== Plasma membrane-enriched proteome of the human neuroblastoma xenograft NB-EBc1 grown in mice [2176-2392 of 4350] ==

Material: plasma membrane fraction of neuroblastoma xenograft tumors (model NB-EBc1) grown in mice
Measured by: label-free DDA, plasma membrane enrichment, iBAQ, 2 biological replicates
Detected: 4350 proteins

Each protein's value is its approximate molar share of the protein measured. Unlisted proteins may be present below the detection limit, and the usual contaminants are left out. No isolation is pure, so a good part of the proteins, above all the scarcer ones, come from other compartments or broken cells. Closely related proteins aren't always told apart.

Intraflagellar transport protein 25 homolog (IFT25) — 22 ppm, seen in 1 of 2, annotated in: cell projection and cilium
Embigin (EMB) — 22 ppm, annotated in: cell membrane and synapse
LHFPL tetraspan subfamily member 4 protein (LHFPL4) — 22 ppm, seen in 1 of 2, annotated in: cell projection and dendrite
Proto-oncogene tyrosine-protein kinase receptor Ret (RET) — 22 ppm, annotated in: cell membrane and endosome membrane
DnaJ homolog subfamily C member 9 (DNAJC9) — 22 ppm, annotated in: nucleus and cytoplasm
Protein AAR2 homolog (AAR2) — 22 ppm
Sphingomyelin phosphodiesterase 3 (SMPD3) — 22 ppm, annotated in: Golgi and cell membrane
Protein YIPF1 (YIPF1) — 22 ppm, seen in 1 of 2, annotated in: Golgi and late endosome membrane
EH domain-containing protein 3 (EHD3) — 22 ppm, annotated in: recycling endosome membrane and cell membrane
Discoidin, CUB and LCCL domain-containing protein 2 (DCBLD2) — 22 ppm, annotated in: membrane
Serine/threonine-protein phosphatase 4 catalytic subunit (PPP4C) — 22 ppm, annotated in: cytoplasm and nucleus
Cytoskeleton-associated protein 5 (CKAP5) — 22 ppm, annotated in: cytoplasm and cytoskeleton
Uncharacterized protein KIAA2013 (KIAA2013) — 22 ppm, annotated in: membrane
COP9 signalosome complex subunit 7b (COPS7B) — 22 ppm, annotated in: cytoplasm and nucleus
4-trimethylaminobutyraldehyde dehydrogenase (ALDH9A1) — 22 ppm, annotated in: cytoplasm and cytosol
Lysosomal alpha-glucosidase (GAA) — 21 ppm, annotated in: lysosome
RAD50-interacting protein 1 (RINT1) — 21 ppm, annotated in: cytoplasm and endoplasmic reticulum
Nucleolar protein 58 (NOP58) — 21 ppm, annotated in: nucleus and nucleolus
Vacuolar protein sorting-associated protein 18 homolog (VPS18) — 21 ppm, annotated in: late endosome membrane and lysosome
Vacuolar protein sorting-associated protein 26A (VPS26A) — 21 ppm, annotated in: cytoplasm and endosome membrane
Crk-like protein (CRKL) — 21 ppm
Ras-related GTP-binding protein C (RRAGC) — 21 ppm, annotated in: cytoplasm and nucleus
Phenylalanine--tRNA ligase alpha subunit (FARSA) — 21 ppm, annotated in: cytoplasm
Activated RNA polymerase II transcriptional coactivator p15 (SUB1) — 21 ppm, seen in 1 of 2, annotated in: nucleus
DCC-interacting protein 13-beta (APPL2) — 21 ppm, annotated in: early endosome membrane and nucleus
Integral membrane protein GPR180 (GPR180) — 21 ppm, annotated in: membrane
Protein FAM210B, mitochondrial (FAM210B) — 21 ppm, annotated in: mitochondrion
Nuclear pore complex protein Nup205 (NUP205) — 21 ppm, annotated in: nucleus and nuclear pore complex
Condensin complex subunit 2 (NCAPH) — 21 ppm, annotated in: nucleus and cytoplasm
Tyrosine--tRNA ligase, cytoplasmic (YARS1) — 21 ppm, annotated in: cytoplasm and nucleus
Epsin-1 (EPN1) — 21 ppm, annotated in: cytoplasm and cell membrane
Glutaredoxin-related protein 5, mitochondrial (GLRX5) — 21 ppm, seen in 1 of 2, annotated in: mitochondrion
Small nuclear ribonucleoprotein Sm D1 (SNRPD1) — 21 ppm, seen in 1 of 2, annotated in: cytoplasm and cytosol
Bcl-2 homologous antagonist/killer (BAK1) — 21 ppm, annotated in: mitochondrion
Neuronal acetylcholine receptor subunit alpha-3 (CHRNA3) — 21 ppm, annotated in: synaptic cell membrane and cell membrane
Pyruvate dehydrogenase E1 component subunit alpha, somatic form, mitochondrial (PDHA1) — 21 ppm, annotated in: mitochondrion
ELKS/Rab6-interacting/CAST family member 1 (ERC1) — 21 ppm, annotated in: cytoplasm and cytoskeleton
Protein PBDC1 (PBDC1) — 21 ppm
Ubiquitin-associated protein 2-like (UBAP2L) — 21 ppm, annotated in: nucleus and chromosome
DnaJ homolog subfamily B member 1 (DNAJB1) — 21 ppm, annotated in: cytoplasm and nucleus
Exportin-T (XPOT) — 21 ppm, annotated in: nucleus and cytoplasm
Neuropilin-2 (NRP2) — 21 ppm, annotated in: membrane and secreted
Small nuclear ribonucleoprotein G (SNRPG/SNRPGP15) — 21 ppm, seen in 1 of 2, annotated in: cytoplasm and cytosol
Ras-related GTP-binding protein B (RRAGB) — 21 ppm, annotated in: cytoplasm and lysosome
Golgi apparatus membrane protein TVP23 homolog B (TVP23B/TVP23C) — 21 ppm, annotated in: membrane
Cullin-5 (CUL5) — 21 ppm, annotated in: nucleus
Phospholipid hydroperoxide glutathione peroxidase GPX4 (GPX4) — 21 ppm, seen in 1 of 2, annotated in: mitochondrion and cytoplasm
Lamin-B2 (LMNB2) — 21 ppm, annotated in: nucleus
Aconitate hydratase, mitochondrial (ACO2) — 20 ppm, annotated in: mitochondrion
EH domain-containing protein 2 (EHD2) — 20 ppm, annotated in: cell membrane and membrane
Sarcolemmal membrane-associated protein (SLMAP) — 20 ppm, annotated in: cell membrane and sarcolemma
1-acyl-sn-glycerol-3-phosphate acyltransferase epsilon (AGPAT5) — 20 ppm, annotated in: endoplasmic reticulum and nucleus
COMM domain-containing protein 2 (COMMD2) — 20 ppm, annotated in: cytoplasm
FAS-associated factor 1 (FAF1) — 20 ppm, annotated in: nucleus
Extended synaptotagmin-2 (ESYT2) — 20 ppm, annotated in: cell membrane and endoplasmic reticulum
Collectin-11 (COLEC11) — 20 ppm, annotated in: secreted
Solute carrier family 49 member 4 (SLC49A4) — 20 ppm, annotated in: lysosome
Wolframin (WFS1) — 20 ppm, annotated in: endoplasmic reticulum and cytoplasmic vesicle
Aldo-keto reductase family 1 member A1 (AKR1A1) — 20 ppm, annotated in: cytoplasm and cytosol
Acetyl-coenzyme A transporter 1 (SLC33A1) — 20 ppm, annotated in: endoplasmic reticulum
Protein wntless homolog (WLS) — 20 ppm, annotated in: Golgi and cytoplasmic vesicle membrane
Matrin-3 (MATR3) — 20 ppm, annotated in: nucleus
CCR4-NOT transcription complex subunit 9 (CNOT9) — 20 ppm, annotated in: nucleus and cytoplasm
Polyglutamine-binding protein 1 (PQBP1) — 20 ppm, annotated in: nucleus and cytoplasmic granule
Succinate--CoA ligase [ADP/GDP-forming] subunit alpha, mitochondrial (SUCLG1) — 20 ppm, annotated in: mitochondrion
Translation initiation factor eIF2B subunit epsilon (EIF2B5) — 20 ppm, annotated in: cytoplasm and cytosol
Platelet glycoprotein 4 (CD36) — 20 ppm, annotated in: cell membrane and membrane raft
Monocarboxylate transporter 8 (SLC16A2) — 20 ppm, annotated in: cell membrane and apical cell membrane
Vacuolar protein sorting-associated protein 4A (VPS4A) — 20 ppm, annotated in: late endosome membrane and midbody
U2 small nuclear ribonucleoprotein B'' (SNRPB2) — 20 ppm, annotated in: nucleus
Hsp70-binding protein 1 (HSPBP1) — 20 ppm
FACT complex subunit SPT16 (SUPT16H) — 20 ppm, annotated in: nucleus and chromosome
NADPH oxidase 2 (CYBB) — 20 ppm, annotated in: cell membrane
Band 4.1-like protein 1 (EPB41L1) — 20 ppm, annotated in: cytoplasm and cytoskeleton
Hematopoietic progenitor cell antigen CD34 (CD34) — 20 ppm, annotated in: membrane
Kinesin heavy chain isoform 5C (KIF5C) — 20 ppm, annotated in: cytoplasm and cytoskeleton
MAP/microtubule affinity-regulating kinase 3 (MARK3) — 20 ppm, annotated in: cell membrane and cell projection
Protein phosphatase 1 regulatory subunit 12A (PPP1R12A) — 20 ppm, annotated in: cytoplasm and cytoskeleton
Autophagy-related protein 9A (ATG9A) — 20 ppm, annotated in: preautophagosomal structure membrane and cytoplasmic vesicle
Cyclin-dependent kinase 2 (CDK2) — 20 ppm, annotated in: cytoplasm and cytoskeleton
Beta-galactosidase (GLB1) — 20 ppm, annotated in: lysosome and cytoplasm
Nectin-1 (NECTIN1) — 20 ppm, annotated in: cell membrane and cell junction
Leucine-rich repeat-containing protein 47 (LRRC47) — 19 ppm
Splicing factor 3B subunit 3 (SF3B3) — 19 ppm, annotated in: nucleus
Phosphoserine aminotransferase (PSAT1) — 19 ppm
Cap-specific mRNA (nucleoside-2'-O-)-methyltransferase 1 (CMTR1) — 19 ppm, annotated in: nucleus
Troponin I, fast skeletal muscle (TNNI2) — 19 ppm, seen in 1 of 2
Protein CDV3 homolog (CDV3) — 19 ppm, annotated in: cytoplasm
Fructose-2,6-bisphosphatase TIGAR (TIGAR) — 19 ppm, annotated in: cytoplasm and nucleus
Neuronal acetylcholine receptor subunit beta-4 (CHRNB4) — 19 ppm, annotated in: synaptic cell membrane and cell membrane
Mitochondrial inner membrane m-AAA protease component AFG3L2 (AFG3L2) — 19 ppm, annotated in: mitochondrion
Ataxin-7-like protein 3B (ATXN7L3B) — 19 ppm, annotated in: cytoplasm
COP9 signalosome complex subunit 5 (COPS5) — 19 ppm, annotated in: cytoplasm and cytosol
E3 ubiquitin-protein ligase synoviolin (SYVN1) — 19 ppm, annotated in: endoplasmic reticulum
Vesicle transport protein USE1 (USE1) — 19 ppm, annotated in: endoplasmic reticulum
RNA-binding protein 8A (RBM8A) — 19 ppm, seen in 1 of 2, annotated in: nucleus and cytoplasm
Transmembrane protein 181 (TMEM181) — 19 ppm, annotated in: membrane
Claudin-10 (CLDN10) — 19 ppm, annotated in: cell junction and tight junction
Mitochondrial disaggregase (CLPB) — 19 ppm, annotated in: mitochondrion
Pyrroline-5-carboxylate reductase 2 (PYCR2) — 19 ppm, annotated in: cytoplasm and mitochondrion
DNA mismatch repair protein Msh6 (MSH6) — 19 ppm, annotated in: nucleus and chromosome
Glycogenin-1 (GYG1) — 19 ppm, annotated in: cytoplasm and nucleus
Pyrroline-5-carboxylate reductase 1, mitochondrial (PYCR1) — 19 ppm, annotated in: mitochondrion
Cadherin-20 (CDH20) — 19 ppm, seen in 1 of 2, annotated in: cell membrane
Septin-8 (SEPTIN8) — 19 ppm, annotated in: cytoplasm and cytoskeleton
GH3 domain-containing protein (GHDC) — 19 ppm, annotated in: endoplasmic reticulum and nucleus
Glycoprotein endo-alpha-1,2-mannosidase (MANEA) — 19 ppm, annotated in: Golgi
Cytosol aminopeptidase (LAP3) — 19 ppm, annotated in: cytoplasm
GPI-N-acetylgalactosamine transferase PGAP4 (PGAP4) — 19 ppm, annotated in: Golgi
Glucose-induced degradation protein 8 homolog (GID8) — 19 ppm, annotated in: cytoplasm and nucleus
Heme A synthase COX15 (COX15) — 19 ppm, annotated in: mitochondrion
DISP complex protein LRCH3 (LRCH3) — 19 ppm, annotated in: cytoplasm
TBC1 domain family member 20 (TBC1D20) — 19 ppm, annotated in: membrane
Vinculin (VCL) — 19 ppm, annotated in: cell membrane and cell junction
G-protein coupled receptor 22 (GPR22) — 19 ppm, seen in 1 of 2, annotated in: cell membrane
Inactive C-alpha-formylglycine-generating enzyme 2 (SUMF2) — 19 ppm, annotated in: endoplasmic reticulum
SWI/SNF-related matrix-associated actin-dependent regulator of chromatin subfamily E member 1 (SMARCE1) — 19 ppm, annotated in: nucleus
Serine/threonine-protein phosphatase 2A 55 kDa regulatory subunit B alpha isoform (PPP2R2A) — 19 ppm
Protein CIP2A (CIP2A) — 19 ppm, annotated in: cytoplasm and chromosome
TM2 domain-containing protein 3 (TM2D3) — 19 ppm, annotated in: membrane
Tetraspanin-5 (TSPAN5) — 19 ppm, annotated in: cell membrane
RNA-binding protein 39 (RBM39) — 18 ppm, annotated in: nucleus
Protein phosphatase methylesterase 1 (PPME1) — 18 ppm
Macrophage mannose receptor 1 (MRC1) — 18 ppm, annotated in: endosome membrane and cell membrane
Adaptin ear-binding coat-associated protein 1 (NECAP1) — 18 ppm, annotated in: cytoplasmic vesicle and clathrin-coated vesicle membrane
Protein HTATIP2 (HTATIP2) — 18 ppm, seen in 1 of 2, annotated in: cytoplasm
Cullin-3 (CUL3) — 18 ppm, annotated in: nucleus and Golgi
RNA-binding protein 4 (RBM4) — 18 ppm, annotated in: nucleus and nucleolus
(E3-independent) E2 ubiquitin-conjugating enzyme (UBE2O) — 18 ppm, annotated in: cytoplasm and nucleus
SHC-transforming protein 1 (SHC1) — 18 ppm, annotated in: cytoplasm and cell junction
Kinesin-like protein KIF2A (KIF2A) — 18 ppm, annotated in: cytoplasm and cytoskeleton
CTD nuclear envelope phosphatase 1 (CTDNEP1) — 18 ppm, seen in 1 of 2, annotated in: endoplasmic reticulum and nucleus
Probable N-acetyltransferase 14 (NAT14) — 18 ppm, annotated in: membrane
Receptor-type tyrosine-protein phosphatase kappa (PTPRK) — 18 ppm, annotated in: cell junction and adherens junction
SWI/SNF-related matrix-associated actin-dependent regulator of chromatin subfamily A containing DEAD/H box 1 (SMARCAD1) — 18 ppm, annotated in: nucleus and chromosome
ADP-ribosylation factor-like protein 15 (ARL15) — 18 ppm, seen in 1 of 2
Transmembrane protein 120A (TMEM120A) — 18 ppm, annotated in: cell membrane and nucleus
Casein kinase II subunit alpha' (CSNK2A2) — 18 ppm, annotated in: nucleus and cytoplasm
ALK tyrosine kinase receptor (ALK) — 18 ppm, seen in 1 of 2, annotated in: cell membrane
Lysosomal cholesterol signaling protein (GPR155) — 18 ppm, seen in 1 of 2, annotated in: lysosome
Two pore channel protein 1 (TPCN1) — 18 ppm, annotated in: lysosome and endosome membrane
Splicing factor 3B subunit 2 (SF3B2) — 18 ppm, annotated in: nucleus
Protein misato homolog 1 (MSTO1) — 18 ppm, annotated in: mitochondrion and cytoplasm
Epidermal growth factor receptor substrate 15-like 1 (EPS15L1) — 18 ppm, annotated in: cell membrane and nucleus
Ceramide kinase (CERK) — 18 ppm, annotated in: cytoplasm and cell membrane
Solute carrier family 22 member 17 (SLC22A17) — 18 ppm, seen in 1 of 2, annotated in: cell membrane and vacuole
Nuclear pore complex protein Nup107 (NUP107) — 18 ppm, annotated in: nucleus and nuclear pore complex
Fibrinogen beta chain (FGB) — 18 ppm, annotated in: secreted
Tripeptidyl-peptidase 1 (TPP1) — 18 ppm, annotated in: lysosome and melanosome
Ceramide glucosyltransferase (UGCG) — 18 ppm, annotated in: Golgi
Probable cytosolic iron-sulfur protein assembly protein CIAO1 (CIAO1) — 18 ppm, annotated in: cytoplasm
Protein phosphatase 3 catalytic subunit alpha (PPP3CA) — 18 ppm, annotated in: cytoplasm and cell membrane
Protein LSM12 (LSM12) — 18 ppm, annotated in: cytoplasm
ADP-ribosylation factor-like protein 13B (ARL13B) — 18 ppm, annotated in: cell projection and cilium membrane
Mannosyl-oligosaccharide 1,2-alpha-mannosidase IB (MAN1A2) — 18 ppm, annotated in: Golgi
Protein FAM219A (FAM219A) — 18 ppm
Biogenesis of lysosome-related organelles complex 1 subunit 1 (BLOC1S1) — 18 ppm, annotated in: mitochondrion and cytoplasm
PEST proteolytic signal-containing nuclear protein (PCNP) — 18 ppm, annotated in: nucleus
Glycylpeptide N-tetradecanoyltransferase 1 (NMT1) — 18 ppm, annotated in: cytoplasm and cytosol
Splicing factor U2AF 65 kDa subunit (U2AF2) — 18 ppm, annotated in: nucleus
Excitatory amino acid transporter 1 (SLC1A3) — 18 ppm, seen in 1 of 2, annotated in: cell membrane
CKLF-like MARVEL transmembrane domain-containing protein 3 (CMTM3) — 18 ppm, annotated in: membrane
Striatin-interacting protein 1 (STRIP1) — 18 ppm, annotated in: cytoplasm
Alpha-2A adrenergic receptor (ADRA2A) — 18 ppm, seen in 1 of 2, annotated in: cell membrane
Regulator of MON1-CCZ1 complex (RMC1) — 18 ppm, annotated in: lysosome and late endosome membrane
Eukaryotic translation initiation factor 4E (EIF4E) — 18 ppm, annotated in: cytoplasm and p-body
Protein DEK (DEK) — 18 ppm, annotated in: nucleus
Eukaryotic translation initiation factor 3 subunit D (EIF3D) — 18 ppm, annotated in: cytoplasm
Mitochondrial intermembrane space import and assembly protein 40 (CHCHD4) — 18 ppm, seen in 1 of 2, annotated in: mitochondrion
ATP-binding cassette sub-family C member 5 (ABCC5) — 18 ppm, annotated in: basolateral cell membrane and Golgi
Developmentally-regulated GTP-binding protein 1 (DRG1) — 18 ppm, annotated in: nucleus and cytoplasm
BTB/POZ domain-containing protein 17 (BTBD17) — 18 ppm, annotated in: secreted
Transmembrane protein 132A (TMEM132A) — 18 ppm, annotated in: Golgi and endoplasmic reticulum
cAMP and cAMP-inhibited cGMP 3',5'-cyclic phosphodiesterase 10A (PDE10A) — 18 ppm, annotated in: cytoplasm and cytosol
Nuclear cap-binding protein subunit 1 (NCBP1) — 18 ppm, annotated in: nucleus and cytoplasm
Interferon gamma receptor 1 (IFNGR1) — 18 ppm, annotated in: cell membrane
Serine/threonine-protein phosphatase 2A 56 kDa regulatory subunit gamma isoform (PPP2R5C) — 18 ppm, annotated in: nucleus and chromosome
Protein transport protein Sec24C (SEC24C) — 17 ppm, annotated in: cytoplasmic vesicle and copii-coated vesicle membrane
Protein-L-isoaspartate(D-aspartate) O-methyltransferase (PCMT1) — 17 ppm, annotated in: cytoplasm and cytosol
Mucolipin-1 (MCOLN1) — 17 ppm, annotated in: late endosome membrane and lysosome
Semaphorin-4C (SEMA4C) — 17 ppm, annotated in: postsynaptic density membrane and cytoplasmic vesicle
Intermembrane lipid transfer protein VPS13A (VPS13A) — 17 ppm, annotated in: mitochondrion and endoplasmic reticulum
Protein O-linked-mannose beta-1,4-N-acetylglucosaminyltransferase 2 (POMGNT2) — 17 ppm, annotated in: endoplasmic reticulum
Exosome complex component RRP40 (EXOSC3) — 17 ppm, annotated in: cytoplasm and nucleus
RNA-binding protein with serine-rich domain 1 (RNPS1) — 17 ppm, annotated in: nucleus and cytoplasm
Laminin subunit gamma-1 (LAMC1) — 17 ppm, annotated in: secreted and extracellular space
SWI/SNF-related matrix-associated actin-dependent regulator of chromatin subfamily A member 5 (SMARCA5) — 17 ppm, annotated in: nucleus and chromosome
Stathmin-3 (STMN3) — 17 ppm, annotated in: Golgi and cell projection
Peptidyl-prolyl cis-trans isomerase D (PPID) — 17 ppm, seen in 1 of 2, annotated in: cytoplasm and nucleus
U6 snRNA-associated Sm-like protein LSm8 (LSM8) — 17 ppm, annotated in: nucleus
Early endosome antigen 1 (EEA1) — 17 ppm, annotated in: cytoplasm and early endosome membrane
Equilibrative nucleoside transporter 3 (SLC29A3) — 17 ppm, annotated in: lysosome and late endosome membrane
45 kDa calcium-binding protein (SDF4) — 17 ppm, annotated in: Golgi and cytoplasm
Large ribosomal subunit protein mL50 (MRPL50) — 17 ppm, annotated in: mitochondrion
Nuclear cap-binding protein subunit 2 (NCBP2) — 17 ppm, annotated in: nucleus and cytoplasm
3-ketoacyl-CoA thiolase, mitochondrial (ACAA2) — 17 ppm, annotated in: mitochondrion
Coronin-1B (CORO1B) — 17 ppm, annotated in: cytoplasm and cytoskeleton
Collagen triple helix repeat-containing protein 1 (CTHRC1) — 17 ppm, annotated in: secreted and extracellular space
Proteasome subunit beta type-7 (PSMB7) — 17 ppm, seen in 1 of 2, annotated in: cytoplasm and nucleus
Cadherin EGF LAG seven-pass G-type receptor 3 (CELSR3) — 17 ppm, annotated in: cell membrane
Cullin-1 (CUL1) — 17 ppm
Serine/threonine-protein kinase 11-interacting protein (STK11IP) — 17 ppm, annotated in: cytoplasm
Disks large homolog 3 (DLG3) — 17 ppm
CD44 antigen (CD44) — 17 ppm, annotated in: cell membrane and cell projection
Vigilin (HDLBP) — 17 ppm, annotated in: cytoplasm and nucleus
26S proteasome non-ATPase regulatory subunit 9 (PSMD9) — 17 ppm
Uncharacterized protein C1orf226 (C1orf226) — 17 ppm
COMM domain-containing protein 10 (COMMD10) — 17 ppm, annotated in: cytoplasm and nucleus
Gap junction gamma-1 protein (GJC1) — 17 ppm, annotated in: cell membrane and cell junction
Cullin-4B (CUL4B) — 17 ppm, annotated in: cytoplasm and nucleus
Vesicle-trafficking protein SEC22a (SEC22A) — 17 ppm, annotated in: endoplasmic reticulum
eEF1A lysine and N-terminal methyltransferase (METTL13) — 17 ppm, annotated in: cytoplasm and nucleus
Ubiquitin carboxyl-terminal hydrolase 11 (USP11) — 17 ppm, annotated in: nucleus and cytoplasm
Transmembrane protein 87B (TMEM87B) — 17 ppm, annotated in: Golgi
Tetratricopeptide repeat protein 1 (TTC1) — 17 ppm
Centrosomal protein of 97 kDa (CEP97) — 17 ppm, annotated in: cytoplasm and cytoskeleton
Apoptosis inhibitor 5 (API5) — 17 ppm, annotated in: nucleus and cytoplasm